# Myosin regulatory light chain 12B (Myl12b) in Rattus norvegicus

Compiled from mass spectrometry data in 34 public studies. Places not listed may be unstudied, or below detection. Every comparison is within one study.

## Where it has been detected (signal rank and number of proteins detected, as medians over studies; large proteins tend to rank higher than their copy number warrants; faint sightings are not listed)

  bone marrow mesenchymal stromal cells  #44 of 7300 (1 study)
  prostate  #130 of 3900 (1 study)
  PC12 cells  #260 of 3700 (2 studies, 220 to 300)
  colon  #270 of 1800 (1 study)
  trigeminal ganglion  #470 of 4800 (1 study)
  spinal cord  #690 of 4600 (2 studies, 680 to 710)
  R28 cells  #720 of 4200 (1 study)
  spinal dorsal horn  #530 of 1700 (1 study)
  INS-1E cells  #1300 of 10000 (1 study)
  liver  #800 of 3100 (6 studies, 600 to 1400)
  heart  #970 of 4200 (5 studies, 340 to 1800)
  visual cortex  #680 of 1900 (1 study)
  neurointermediate lobe of pituitary  #1600 of 7800 (1 study)
  brain  #1100 of 3500 (5 studies, 410 to 4600)
  frontal cortex  #1400 of 4800 (1 study)
  astrocytes  #1300 of 3700 (1 study)
  INS-1 cells  #1600 of 5000 (1 study)
  thymus  #2100 of 3800 (1 study)
  kidney  #2500 of 5300 (2 studies, 1300 to 3600)

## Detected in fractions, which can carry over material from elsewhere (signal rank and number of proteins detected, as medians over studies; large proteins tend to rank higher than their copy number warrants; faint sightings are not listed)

  INS-1E cells, cytoplasm  #420 of 6800 (1 study)
  PC12 cells, culture medium  #200 of 1200 (1 study)
  INS-1E cells, nucleus  #800 of 9300 (1 study)
  L6 myoblasts, membranes  #1100 of 6200 (1 study)

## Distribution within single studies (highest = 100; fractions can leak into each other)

  fractions of INS-1E cells: cytoplasm 100, nucleus 55, whole 19, membranes 5

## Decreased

  3 h after oleic acid vs before treatment, in lung tissue of rats: 2x (n=3)
  6 h after oleic acid vs before treatment, in lung tissue of rats: 1.7x (n=3)

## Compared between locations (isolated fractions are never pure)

  cytoplasm vs total lysate, in Rattus norvegicus INS-1E cells: 3.6x higher (n=3)
  membrane fraction vs total lysate, in Rattus norvegicus INS-1E cells: 5x lower (n=3)
  nucleus vs total lysate, in Rattus norvegicus INS-1E cells: 2.6x higher (n=3)